Macaca mulatta Dihydropyrimidinase-related protein 1 (CRMP1)

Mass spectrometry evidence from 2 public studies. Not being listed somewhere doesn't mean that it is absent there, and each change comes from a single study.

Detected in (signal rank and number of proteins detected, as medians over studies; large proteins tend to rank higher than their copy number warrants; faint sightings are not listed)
• superior temporal gyrus; no. 64 of 6000 (1 study)
• hypothalamus; no. 74 of 6100 (1 study)
• frontal pole; no. 77 of 6000 (1 study)
• hippocampus; no. 82 of 5800 (1 study)
• supramarginal gyrus; no. 94 of 6200 (1 study)
• pituitary gland; no. 180 of 7200 (1 study)
• entorhinal cortex; no. 110 of 1300 (1 study)
• primary visual cortex; no. 140 of 1200 (1 study)
• dorsolateral prefrontal cortex; no. 150 of 1100 (1 study)
• aortic arch; no. 750 of 4800 (1 study)
• carotid artery; no. 900 of 4500 (1 study)
• adrenal gland; no. 1900 of 7100 (1 study)
• ovary; no. 1700 of 4400 (1 study)
• ileocecum; no. 2100 of 5300 (1 study)
• lung; no. 2300 of 6200 (1 study)
• uterus; no. 2100 of 4800 (1 study)
• cecum; no. 2500 of 6500 (1 study)
• fallopian tube; no. 2700 of 6400 (1 study)
• stomach; no. 3400 of 6600 (1 study)
• pancreas; no. 3200 of 5300 (1 study)
• duodenum; no. 4000 of 5900 (1 study)

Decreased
• aortic arch of female rhesus macaques | elderly (23-27 years) vs juvenile (3 years) | 13-fold (n=4)
• aortic arch of female rhesus macaques | elderly (23-27 years) vs young adult (7-8 years) | 5.9-fold (n=4)
• carotid artery of female rhesus macaques | elderly (23-27 years) vs juvenile (3 years) | 6.3-fold (n=4)
• supramarginal gyrus of the brain of female rhesus macaques | elderly (23-27 years) vs juvenile (3 years) | 1.6-fold (n=4)